# Protein FAM133B (Fam133b), Mus musculus

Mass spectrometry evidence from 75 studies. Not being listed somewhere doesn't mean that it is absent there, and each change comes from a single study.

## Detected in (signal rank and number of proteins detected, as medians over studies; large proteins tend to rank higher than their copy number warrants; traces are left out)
microglia | rank 2700 of 7200 (4 studies, 2000 to 6600)
naive CD8+ T cells | rank 2400 of 4700 (2 studies)
T cells | rank 3100 of 7400 (1 study)
lymph node T cells | rank 3200 of 7000 (1 study)
CD4+ T cells | rank 3300 of 7100 (5 studies, 1400 to 4100)
B cells | rank 2700 of 4700 (2 studies, 1800 to 3600)
BMA3.1A7 cells | rank 2900 of 5500 (1 study)
cerebellum | rank 3200 of 6300 (2 studies, 1900 to 4400)
RAW264.7 cells | rank 3300 of 6200 (1 study)
NIH-3T3 cells | rank 3500 of 6800 (2 studies, 3400 to 3700)
natural killer cells | rank 2900 of 4600 (1 study)
marginal zone B cells | rank 3100 of 4900 (1 study)
splenic marginal zone B cells | rank 3100 of 4900 (1 study)
embryonic stem cells | rank 3400 of 6100 (5 studies, 1400 to 5200)
retina | rank 3400 of 6100 (3 studies, 2000 to 5100)
CD8+ T cells | rank 3600 of 6700 (6 studies, 2300 to 4000)
IMG microglial cells | rank 3800 of 7300 (1 study)
immortalized bone marrow-derived macrophages | rank 3700 of 6300 (1 study)
bone marrow-derived macrophages | rank 4000 of 7200 (2 studies, 3400 to 4700)
cortical neurons | rank 4000 of 7000 (2 studies, 2400 to 5600)
hepatoma cells | rank 4500 of 8600 (1 study)
LLC cells | rank 3600 of 5500 (1 study)
Th2 cells | rank 4100 of 7100 (1 study)
cultured microglia | rank 4100 of 7000 (1 study)
hematopoietic progenitor cells | rank 4000 of 6600 (1 study)
spleen B cells | rank 3800 of 5900 (2 studies, 3700 to 3800)
Th17 cells | rank 3800 of 6000 (1 study)
embryonic fibroblasts | rank 4400 of 7500 (4 studies, 2800 to 5900)
bone marrow | rank 4000 of 6200 (1 study)
activated B cells | rank 4600 of 7800 (2 studies, 3700 to 5400)
anterior presomitic mesoderm | rank 4500 of 7500 (1 study)
cytotoxic T cells | rank 4300 of 6800 (3 studies, 3800 to 4300)
ovary | rank 4700 of 7900 (1 study)
blood progenitor cells | rank 4800 of 8300 (1 study)
colon | rank 5100 of 8800 (1 study)
thymus | rank 4800 of 7900 (2 studies, 4200 to 5400)
spinal cord macrophages | rank 5000 of 8400 (1 study)
posterior presomitic mesoderm | rank 4800 of 7800 (1 study)
testis | rank 5400 of 9600 (2 studies, 4600 to 6200)
spleen | rank 5100 of 8300 (3 studies, 4900 to 5600)
pluripotent stem cells | rank 4800 of 7000 (1 study)
somites | rank 5000 of 7500 (1 study)
brain | rank 6000 of 8900 (2 studies, 5500 to 6500)

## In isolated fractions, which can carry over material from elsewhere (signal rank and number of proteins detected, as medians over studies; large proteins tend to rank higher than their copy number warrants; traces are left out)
embryonic stem cells, chromatin | rank 990 of 5400 (2 studies, 780 to 1200)
embryonic stem cells, nucleus | rank 1200 of 6700 (1 study)

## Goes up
Kdm5b knockout pool vs wild type, both with 50 mM ethanol for 24 h, in immortalized adult-derived mouse microglial (IMG) cells: 1.8× (n=3)
round spermatids vs late diplotene spermatocytes, in sorted male germ cells from mouse testis: 2× (n=3)

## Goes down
Myc knockout vs control, in splenic follicular B cells from mice, sorted and activated in culture with anti-IgM and IL-4 for 24 h: 3.3× (n=3)
anti-IgM (40 h) vs naive, in B cells purified from lymph nodes of adult C57BL/6 mice: 3× (n=3)
anti-IgM + anti-CD40 (40 h) vs naive, in B cells purified from lymph nodes of adult C57BL/6 mice: 2.6× (n=3)
anti-IgM + anti-CD40 + IL-4 (40 h) vs naive, in B cells purified from lymph nodes of adult C57BL/6 mice: 2.1× (n=3)
anti-IgM + IL-4 (40 h) vs naive, in B cells purified from lymph nodes of adult C57BL/6 mice: 1.7× (n=3)
CD3/CD28 stimulation for 48 h vs not stimulated, Foxk1 knockout, in CD8+ T cells from wild-type mice: 1.5× (n=4)
cold (5 °C) vs thermoneutral (30 °C), 3 weeks, in subcutaneous white adipose tissue of male C57BL/6J mice: quantified only in sWAT thermoneutral (n=5)

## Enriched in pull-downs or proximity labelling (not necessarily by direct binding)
RACK2 pull-down vs beads without RACK2, in pull-downs with avidin beads from mouse liver lysate: 3.4× (n=2)
RACK2 pull-down vs beads without RACK2, both with 10 uM KIKIC peptide, in pull-downs with avidin beads from mouse liver lysate: 3.3× (n=2)

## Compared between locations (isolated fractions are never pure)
posterior PSM vs anterior PSM, in Mus musculus: 4.2× lower (n=3)

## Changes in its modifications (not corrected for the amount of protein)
S244 phosphorylation (Q9CVI2): pilocarpine-induced status epilepticus vs mock treatment, both 24 h after, diazepam given to both, in hippocampus of adult male C57BL/6N mice: 1.3× higher (n=4)
S82 phosphorylation (Q9CVI2): JAK2 V617F vs wild-type JAK2, both untreated, in mouse Ba/F3 pro-B cells expressing JAK2: quantified only in V617F untreated (n=4)
S86 phosphorylation (Q9CVI2): dexamethasone vs untreated, both insulin-stimulated, in mouse 3T3-L1 adipocytes differentiated in culture: 3.2× lower (n=4)